## Glycine max Ca+2-binding EF hand protein (GmPM13) [O23959]

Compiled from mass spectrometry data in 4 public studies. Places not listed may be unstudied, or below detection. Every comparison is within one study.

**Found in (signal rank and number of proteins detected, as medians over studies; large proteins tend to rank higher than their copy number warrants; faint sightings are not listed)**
- seed | no. 97 of 1800 (2 studies, 48 to 150)
- radicle | no. 280 of 3100 (1 study)
- root | no. 1200 of 5500 (1 study)

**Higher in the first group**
- 50 mM CaCl2 vs water — radicles of germinating soybean seeds — 2x (n=3)
- flooding (2 days) vs non-flooded, in wild type — roots including hypocotyl of 4-day-old soybean seedlings, cultivar Enrei — 2.2x (n=3)
- flooding (2 days) vs non-flooded, in mutant line — roots including hypocotyl of 4-day-old soybean seedlings, flooding-tolerant mutant line — 2.3x (n=3)